# PE 34:5

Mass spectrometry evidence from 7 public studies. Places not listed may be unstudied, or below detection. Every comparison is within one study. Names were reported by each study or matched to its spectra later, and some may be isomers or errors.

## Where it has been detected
- eggs (Aedes albopictus) | 1 study
- BT-549 cells (Homo sapiens) | 1 study
- 22Rv1 cells (Homo sapiens) | 1 study
- brain organoids (Homo sapiens) | 1 study
- feces (Mus musculus) | 1 study
- liver (Mus musculus) | 1 study
- kidney (Mus musculus) | 1 study

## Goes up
- eleostearic acid (25 µM, 8 h) vs vehicle, both with non-targeting siRNA — human BT-549 breast cancer cells — 7.6× (n=3)
- eleostearic acid (25 µM, 8 h) vs vehicle, both with ACSL1 siRNA — human BT-549 breast cancer cells — 7.6× (n=3)
- ACSL1 siRNA vs non-targeting siRNA, both with vehicle — human BT-549 breast cancer cells — 1.5× (n=3)

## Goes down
- PTEN and TP53 knockout vs wild type, both 1 month old — human iPSC-derived brain organoids — 2.4× (n=5)
- aged (112 weeks) vs young (8 weeks) — liver of male C57BL/6J mice — 2.3× (n=5)